Probable metalloprotease ARX1 (ARX1) in Candida albicans

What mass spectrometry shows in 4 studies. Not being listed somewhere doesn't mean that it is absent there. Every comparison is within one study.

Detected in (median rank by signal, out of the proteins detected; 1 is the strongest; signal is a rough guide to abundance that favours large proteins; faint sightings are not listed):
- cultured cells: rank 760 of 3600 (3 studies, 260 to 1200)
- bone marrow-derived macrophages (Mus musculus with Candida albicans): rank 3100 of 9300 (1 study)

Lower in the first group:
- Lee medium vs YNB minimal medium [Candida albicans SC5314 cells]: 1.9x (n=4)